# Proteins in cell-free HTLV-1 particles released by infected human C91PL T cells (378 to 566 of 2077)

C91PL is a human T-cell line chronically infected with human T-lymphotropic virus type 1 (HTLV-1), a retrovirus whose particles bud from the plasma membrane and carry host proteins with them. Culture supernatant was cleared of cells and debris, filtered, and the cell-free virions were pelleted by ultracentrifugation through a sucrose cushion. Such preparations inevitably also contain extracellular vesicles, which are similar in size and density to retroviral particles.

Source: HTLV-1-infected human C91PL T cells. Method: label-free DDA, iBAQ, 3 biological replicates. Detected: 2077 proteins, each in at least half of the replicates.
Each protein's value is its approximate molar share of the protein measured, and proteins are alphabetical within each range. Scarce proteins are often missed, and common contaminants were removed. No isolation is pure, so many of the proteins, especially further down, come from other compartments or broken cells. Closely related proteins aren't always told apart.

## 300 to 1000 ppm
Gene	Name	Annotated in
ACTR3	Actin-related protein 3	cytoplasm and cytoskeleton
AKR1A1	Aldo-keto reductase family 1 member A1	cytoplasm and cytosol
CAPZB	F-actin-capping protein subunit beta	cytoplasm and cytoskeleton
CD63	CD63 antigen	cell membrane and lysosome
CHMP3	Charged multivesicular body protein 3	cytoplasm and cytosol
DNAJA2	DnaJ homolog subfamily A member 2	membrane
ENO3	Beta-enolase	cytoplasm
IGFALS	Insulin-like growth factor-binding protein complex acid labile subunit	secreted and extracellular space
PLSCR3	Phospholipid scramblase 3	mitochondrion and nucleus
PPP2R5D	Serine/threonine-protein phosphatase 2A 56 kDa regulatory subunit delta isoform	cytoplasm and nucleus
RHOF	Rho-related GTP-binding protein RhoF	cell membrane and cytoplasm
RPF2	Ribosome production factor 2 homolog	nucleus and nucleolus
RPL29	Large ribosomal subunit protein eL29	cytoplasm
VAT1	Synaptic vesicle membrane protein VAT-1 homolog	cytoplasm and mitochondrion
VPS28	Vacuolar protein sorting-associated protein 28 homolog	cell membrane and late endosome membrane
VPS37B	Vacuolar protein sorting-associated protein 37B	late endosome membrane

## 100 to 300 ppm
Gene name	Protein	Organism	Annotated in
ACLY	ATP-citrate synthase	Homo sapiens	cytoplasm and cytosol
ACTN4	Alpha-actinin-4	Homo sapiens	nucleus and cytoplasm
AGRN	Agrin	Homo sapiens	secreted and extracellular space
AKR1B1	Aldo-keto reductase family 1 member B1	Homo sapiens	cytoplasm
ALCAM	CD166 antigen	Homo sapiens	cell membrane and cell projection
ANP32B	Acidic leucine-rich nuclear phosphoprotein 32 family member B	Homo sapiens	nucleus and cytoplasm
ANP32E	Acidic leucine-rich nuclear phosphoprotein 32 family member E	Homo sapiens	cytoplasm and nucleus
ANXA1	Annexin A1	Homo sapiens	nucleus and cytoplasm
AOC3	Amine oxidase [copper-containing] 3	Homo sapiens	cell membrane
AP2A1	AP-2 complex subunit alpha-1	Homo sapiens	cell membrane and membrane
AP2B1	AP-2 complex subunit beta	Homo sapiens	cell membrane and membrane
APMAP	Adipocyte plasma membrane-associated protein	Homo sapiens	membrane
ARAF	Serine/threonine-protein kinase A-Raf	Homo sapiens	
ARFGAP3	ADP-ribosylation factor GTPase-activating protein 3	Homo sapiens	cytoplasm and Golgi
ARHGDIA	Rho GDP-dissociation inhibitor 1	Homo sapiens	cytoplasm
ARHGDIB	Rho GDP-dissociation inhibitor 2	Homo sapiens	cytoplasm and cytosol
ARL8B	ADP-ribosylation factor-like protein 8B	Homo sapiens	late endosome membrane and lysosome
ARPC1B	Actin-related protein 2/3 complex subunit 1B	Homo sapiens	cytoplasm and cytoskeleton
ARPC2	Actin-related protein 2/3 complex subunit 2	Homo sapiens	cytoplasm and cytoskeleton
ARRDC1	Arrestin domain-containing protein 1	Homo sapiens	cell membrane
ASCC2	Activating signal cointegrator 1 complex subunit 2	Homo sapiens	nucleus
CAB39	Calcium-binding protein 39	Homo sapiens	cytoplasm
CACNA2D1	Voltage-dependent calcium channel subunit alpha-2/delta-1	Homo sapiens	membrane and cell membrane
CALR	Calreticulin	Homo sapiens	endoplasmic reticulum and cytoplasm
CAPZA2	F-actin-capping protein subunit alpha-2	Homo sapiens	
CD276	CD276 antigen	Homo sapiens	membrane
CD74	HLA class II histocompatibility antigen gamma chain	Homo sapiens	cell membrane and endoplasmic reticulum
CD83	CD83 antigen	Homo sapiens	membrane
CD99	CD99 antigen	Homo sapiens	membrane
CDK2	Cyclin-dependent kinase 2	Homo sapiens	cytoplasm and cytoskeleton
CHMP1A	Charged multivesicular body protein 1a	Homo sapiens	cytoplasm and endosome membrane
CHMP2B	Charged multivesicular body protein 2b	Homo sapiens	cytoplasm and cytosol
CLDND1	Claudin domain-containing protein 1	Homo sapiens	cell junction and tight junction
CLEC11A	C-type lectin domain family 11 member A	Homo sapiens	cytoplasm and secreted
CLIC4	Chloride intracellular channel protein 4	Homo sapiens	cytoplasm and cytoskeleton
CNP	2',3'-cyclic-nucleotide 3'-phosphodiesterase	Homo sapiens	membrane and melanosome
COL1A1	Collagen alpha-1(I) chain	Homo sapiens	secreted and extracellular space
COL2A1	Collagen alpha-1(II) chain	Homo sapiens	secreted and extracellular space
CPNE1	Copine-1	Homo sapiens	nucleus and cytoplasm
CUTA	Protein CutA	Homo sapiens	
CYSTM1	Cysteine-rich and transmembrane domain-containing protein 1	Homo sapiens	membrane
DCXR	L-xylulose reductase	Homo sapiens	membrane
DDX39B	Spliceosome RNA helicase DDX39B	Homo sapiens	nucleus and cytoplasm
DIP2B	Disco-interacting protein 2 homolog B	Homo sapiens	cell projection and dendrite
DLST	Dihydrolipoyllysine-residue succinyltransferase component of 2-oxoglutarate dehydrogenase complex, mitochondrial	Homo sapiens	mitochondrion and nucleus
DNAJC5	DnaJ homolog subfamily C member 5	Homo sapiens	cytoplasm and cytosol
DOCK10	Dedicator of cytokinesis protein 10	Homo sapiens	nucleus and cytoplasm
DYNC1H1	Cytoplasmic dynein 1 heavy chain 1	Homo sapiens	cytoplasm and cytoskeleton
EEF1G	Elongation factor 1-gamma	Homo sapiens	
EIF3A	Eukaryotic translation initiation factor 3 subunit A	Homo sapiens	cytoplasm
EPB41	Protein 4.1	Homo sapiens	cytoplasm and cytoskeleton
EPRS1	Bifunctional glutamate/proline--tRNA ligase	Homo sapiens	cytoplasm and cytosol
ETFA	Electron transfer flavoprotein subunit alpha, mitochondrial	Homo sapiens	mitochondrion
F10	Coagulation factor X	Homo sapiens	secreted
F13A1	Coagulation factor XIII A chain	Homo sapiens	cytoplasm and secreted
FABP5	Fatty acid-binding protein 5	Homo sapiens	cytoplasm and nucleus
FARSB	Phenylalanine--tRNA ligase beta subunit	Homo sapiens	cytoplasm
FKBP1A	Peptidyl-prolyl cis-trans isomerase FKBP1A	Homo sapiens	cytoplasm and cytosol
FMOD	Fibromodulin	Homo sapiens	secreted and extracellular space
GALK1	Galactokinase	Homo sapiens	
GDI1	Rab GDP dissociation inhibitor alpha	Homo sapiens	cytoplasm and Golgi
GNAS	Guanine nucleotide-binding protein G(s) subunit alpha isoforms XLas	Homo sapiens	cell membrane and apical cell membrane
GNG10/DNAJC25	Guanine nucleotide-binding protein G(I)/G(S)/G(O) subunit gamma-10	Homo sapiens	cell membrane
GOLGA7	Golgin subfamily A member 7	Homo sapiens	Golgi
GOLT1B	Vesicle transport protein GOT1B	Homo sapiens	Golgi
GRB2	Growth factor receptor-bound protein 2	Homo sapiens	nucleus and cytoplasm
GYPC	Glycophorin-C	Homo sapiens	cell membrane
H2AX	Histone H2AX	Homo sapiens	nucleus and chromosome
H3-7	Histone H3-7	Homo sapiens	nucleus and chromosome
HIBADH	3-hydroxyisobutyrate dehydrogenase, mitochondrial	Homo sapiens	mitochondrion
HNRNPA1/HNRNPA1L2/HNRNPA1L3	Heterogeneous nuclear ribonucleoprotein A1	Homo sapiens	nucleus and cytoplasm
HNRNPF	Heterogeneous nuclear ribonucleoprotein F	Homo sapiens	nucleus and nucleoplasm
HNRNPU	Heterogeneous nuclear ribonucleoprotein U	Homo sapiens	nucleus and chromosome
HSP90AB2P	Putative heat shock protein HSP 90-beta 2	Homo sapiens	cytoplasm
HSPA5	Endoplasmic reticulum chaperone BiP	Homo sapiens	endoplasmic reticulum and melanosome
HSPB1	Heat shock protein beta-1	Homo sapiens	cytoplasm and nucleus
IGSF3	Immunoglobulin superfamily member 3	Homo sapiens	membrane
ILF2	Interleukin enhancer-binding factor 2	Homo sapiens	nucleus and nucleolus
INPPL1	Phosphatidylinositol 3,4,5-trisphosphate 5-phosphatase 2	Homo sapiens	cytoplasm and cytosol
IRGQ	Immunity-related GTPase family Q protein	Homo sapiens	lysosome and cytoplasmic vesicle
ISOC1	Isochorismatase domain-containing protein 1	Homo sapiens	
ITGA2B	Integrin alpha-IIb	Homo sapiens	membrane
ITGB1	Integrin beta-1	Homo sapiens	cell membrane and cell projection
LAMP1	Lysosome-associated membrane glycoprotein 1	Homo sapiens	lysosome and endosome membrane
LAMP2	Lysosome-associated membrane glycoprotein 2	Homo sapiens	lysosome and endosome membrane
LAMTOR4	Ragulator complex protein LAMTOR4	Homo sapiens	lysosome
LRRFIP2	Leucine-rich repeat flightless-interacting protein 2	Homo sapiens	
LSP1	Lymphocyte-specific protein 1	Homo sapiens	cell membrane
M6PR	Cation-dependent mannose-6-phosphate receptor	Homo sapiens	lysosome
MACROH2A1	Core histone macro-H2A.1	Homo sapiens	nucleus and chromosome
MAP4K4	Mitogen-activated protein kinase kinase kinase kinase 4	Homo sapiens	cytoplasm
MLEC	Malectin	Homo sapiens	endoplasmic reticulum
MRPS17	Small ribosomal subunit protein uS17m	Homo sapiens	mitochondrion
MYL12B/MYL9	Myosin regulatory light chain 12B	Homo sapiens	
NAP1L1	Nucleosome assembly protein 1-like 1	Homo sapiens	nucleus and melanosome
NAPA	Alpha-soluble NSF attachment protein	Homo sapiens	cell membrane
NCL	Nucleolin	Homo sapiens	nucleus and nucleolus
NCSTN	Nicastrin	Homo sapiens	membrane and cytoplasmic vesicle membrane
NHERF1	Na(+)/H(+) exchange regulatory cofactor NHE-RF1	Homo sapiens	cytoplasm and apical cell membrane
NPLOC4	Nuclear protein localization protein 4 homolog	Homo sapiens	cytoplasm and cytosol
NUCB1	Nucleobindin-1	Homo sapiens	Golgi and cytoplasm
OGN	Mimecan	Homo sapiens	secreted and extracellular space
OLA1	Obg-like ATPase 1	Homo sapiens	cytoplasm and nucleus
OTUD6B	Deubiquitinase OTUD6B	Homo sapiens	
PACSIN2	Protein kinase C and casein kinase substrate in neurons protein 2	Homo sapiens	cytoplasm and cytoskeleton
PCNA	Proliferating cell nuclear antigen	Homo sapiens	nucleus
PDIA6	Protein disulfide-isomerase A6	Homo sapiens	endoplasmic reticulum and cell membrane
PFKL	ATP-dependent 6-phosphofructokinase, liver type	Homo sapiens	cytoplasm
PPP1CA	Serine/threonine-protein phosphatase PP1-alpha catalytic subunit	Homo sapiens	cytoplasm and nucleus
PRDX5	Peroxiredoxin-5, mitochondrial	Homo sapiens	mitochondrion and cytoplasm
PSAT1	Phosphoserine aminotransferase	Homo sapiens	
PSMA1	Proteasome subunit alpha type-1	Homo sapiens	cytoplasm and nucleus
PSMA4	Proteasome subunit alpha type-4	Homo sapiens	cytoplasm and nucleus
PSMA6	Proteasome subunit alpha type-6	Homo sapiens	cytoplasm and nucleus
PSMB2	Proteasome subunit beta type-2	Homo sapiens	cytoplasm and nucleus
PSMC6	26S proteasome regulatory subunit 10B	Homo sapiens	cytoplasm and nucleus
PSMD13	26S proteasome non-ATPase regulatory subunit 13	Homo sapiens	
PTGES3	Prostaglandin E synthase 3	Homo sapiens	cytoplasm
PYCR1	Pyrroline-5-carboxylate reductase 1, mitochondrial	Homo sapiens	mitochondrion
PYGL	Glycogen phosphorylase, liver form	Homo sapiens	cytoplasm and cytosol
Q9WS53	Env polyprotein	Primate T-lymphotropic virus 1	
RAB27A	Ras-related protein Rab-27A	Homo sapiens	membrane and melanosome
RAB9A	Ras-related protein Rab-9A	Homo sapiens	cell membrane and endoplasmic reticulum
RAP1A	Ras-related protein Rap-1A	Homo sapiens	cell membrane and cytoplasm
RP2	Protein XRP2	Homo sapiens	cell membrane and cell projection
RPL21	Large ribosomal subunit protein eL21	Homo sapiens	cytoplasm and cytosol
RPL32	Large ribosomal subunit protein eL32	Homo sapiens	cytoplasm
RPS14	Small ribosomal subunit protein uS11	Homo sapiens	cytoplasm and nucleus
RPS15	Small ribosomal subunit protein uS19	Homo sapiens	cytoplasm
RPS15A	Small ribosomal subunit protein uS8	Homo sapiens	cytoplasm and nucleus
RPS20	Small ribosomal subunit protein uS10	Homo sapiens	cytoplasm
RPS27	Small ribosomal subunit protein eS27	Homo sapiens	cytoplasm and nucleus
RRAS2	Ras-related protein R-Ras2	Homo sapiens	cell membrane and Golgi
RUVBL1	RuvB-like 1	Homo sapiens	nucleus and nucleoplasm
RUVBL2	RuvB-like 2	Homo sapiens	nucleus and nucleoplasm
S100A10	Protein S100-A10	Homo sapiens	
SAR1A	Small COPII coat GTPase SAR1A	Homo sapiens	endoplasmic reticulum and Golgi
SCAMP2	Secretory carrier-associated membrane protein 2	Homo sapiens	Golgi and recycling endosome membrane
SDHA	Succinate dehydrogenase [ubiquinone] flavoprotein subunit, mitochondrial	Homo sapiens	mitochondrion
SHMT2	Serine hydroxymethyltransferase, mitochondrial	Homo sapiens	mitochondrion and cytoplasm
SLC25A5	ADP/ATP translocase 2	Homo sapiens	mitochondrion and membrane
SNRPE	Small nuclear ribonucleoprotein E	Homo sapiens	cytoplasm and cytosol
SOD1	Superoxide dismutase [Cu-Zn]	Homo sapiens	cytoplasm and nucleus
SRP9	Signal recognition particle 9 kDa protein	Homo sapiens	cytoplasm
STAT3	Signal transducer and activator of transcription 3	Homo sapiens	cytoplasm and nucleus
STAT5A	Signal transducer and activator of transcription 5A	Homo sapiens	cytoplasm and nucleus
STK10	Serine/threonine-protein kinase 10	Homo sapiens	cell membrane
STX7	Syntaxin-7	Homo sapiens	early endosome membrane
STXBP3	Syntaxin-binding protein 3	Homo sapiens	cytoplasm and cytosol
SUGT1	Protein SGT1 homolog	Homo sapiens	cytoplasm and nucleus
SUMO2	Small ubiquitin-related modifier 2	Homo sapiens	nucleus and pml body
SUPV3L1	ATP-dependent RNA helicase SUPV3L1, mitochondrial	Homo sapiens	nucleus and mitochondrion
SVIP	Small VCP/p97-interacting protein	Homo sapiens	membrane and smooth endoplasmic reticulum membrane
SYNCRIP	Heterogeneous nuclear ribonucleoprotein Q	Homo sapiens	cytoplasm and microsome
SYTL1	Synaptotagmin-like protein 1	Homo sapiens	cell membrane
TALDO1	Transaldolase	Homo sapiens	nucleus and cytoplasm
TFG	Protein TFG	Homo sapiens	endoplasmic reticulum
THBS4	Thrombospondin-4	Homo sapiens	endoplasmic reticulum and sarcoplasmic reticulum
TMED10	Transmembrane emp24 domain-containing protein 10	Homo sapiens	endoplasmic reticulum and Golgi
TMSB4X	Thymosin beta-4	Homo sapiens	cytoplasm and cytoskeleton
TNFRSF4	Tumor necrosis factor receptor superfamily member 4	Homo sapiens	membrane
TOMM5	Mitochondrial import receptor subunit TOM5 homolog	Homo sapiens	mitochondrion
TPM3	Tropomyosin alpha-3 chain	Homo sapiens	cytoplasm and cytoskeleton
TPM4	Tropomyosin alpha-4 chain	Homo sapiens	cytoplasm and cytoskeleton
TWF2	Twinfilin-2	Homo sapiens	cytoplasm and cytoskeleton
UBE2D3/UBE2D2	Ubiquitin-conjugating enzyme E2 D3	Homo sapiens	cell membrane and endosome membrane
UBE2L3	Ubiquitin-conjugating enzyme E2 L3	Homo sapiens	nucleus and cytoplasm
UBE2V1	Ubiquitin-conjugating enzyme E2 variant 1	Homo sapiens	nucleus
VAMP5	Vesicle-associated membrane protein 5	Homo sapiens	cell membrane and endomembrane system
VPS4B	Vacuolar protein sorting-associated protein 4B	Homo sapiens	late endosome membrane
WDR82	WD repeat-containing protein 82	Homo sapiens	nucleus and chromosome
YKT6	Synaptobrevin homolog YKT6	Homo sapiens	cytoplasm and cytosol
YWHAH	14-3-3 protein eta	Homo sapiens	